# mspn-1, Mitochondrial sorting homolog, Caenorhabditis elegans

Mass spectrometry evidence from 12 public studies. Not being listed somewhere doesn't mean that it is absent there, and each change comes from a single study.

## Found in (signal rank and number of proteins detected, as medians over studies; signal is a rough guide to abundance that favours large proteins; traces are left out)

* gonad — #1700 of 2700 (1 study)
* whole animal — #2700 of 5500 (2 studies)
* young adult — #2700 of 5200 (2 studies, 2400 to 2900)
* whole body — #2700 of 5200 (5 studies, 1500 to 3300)
* larva — #2200 of 3300 (1 study)
* L4 larva — #3100 of 6000 (1 study)
* whole organism — #2900 of 5300 (1 study)

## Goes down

* adult day 12 vs adult day 2, both control RNAi [whole adult Caenorhabditis elegans worms fed E. coli HT115]: 1.9× (n=5)